== Pseudomonas aeruginosa PA14_54660 – Probable enoyl-CoA hydratase/isomerase [A0A0H2Z6R7] ==

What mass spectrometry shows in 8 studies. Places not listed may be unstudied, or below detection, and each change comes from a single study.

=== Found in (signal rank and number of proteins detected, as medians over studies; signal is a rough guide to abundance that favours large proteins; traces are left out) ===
- pellicle biofilm: rank 230 of 1800 (1 study)
- cultured cells: rank 570 of 2600 (7 studies, 340 to 1000)

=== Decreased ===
- nutrient-replete growth vs 48 h nitrogen starvation [Pseudomonas aeruginosa UCBPP-PA14 cells in MOPS minimal medium]: 4.2-fold (n=4)
- 3 h vs 1 h of growth [Pseudomonas aeruginosa PA14 liquid cultures]: 3.1-fold (n=4)